## Soat2, Sterol O-acyltransferase 2 in Rattus norvegicus [Q7TQM4]

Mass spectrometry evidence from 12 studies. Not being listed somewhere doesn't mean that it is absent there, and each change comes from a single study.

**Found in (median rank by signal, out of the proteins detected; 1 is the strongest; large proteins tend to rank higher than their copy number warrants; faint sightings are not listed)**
- liver — rank 1600 of 3300 (10 studies, middle half 1100 to 1700)
- primary hepatocytes — rank 1400 of 2200 (1 study)

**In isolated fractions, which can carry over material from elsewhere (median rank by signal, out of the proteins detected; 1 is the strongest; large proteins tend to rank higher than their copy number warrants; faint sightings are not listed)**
- liver, microsomes — rank 1400 of 5400 (1 study)

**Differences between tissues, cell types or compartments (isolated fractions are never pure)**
- brain vs liver [Rattus norvegicus]: quantified only in liver (n=3)
- kidney vs liver [Rattus norvegicus]: quantified only in liver (n=3)
- liver vs brain [Rattus norvegicus]: 7.3× higher (n=8, technical repeats)
- testis vs liver [Rattus norvegicus]: quantified only in liver (n=3)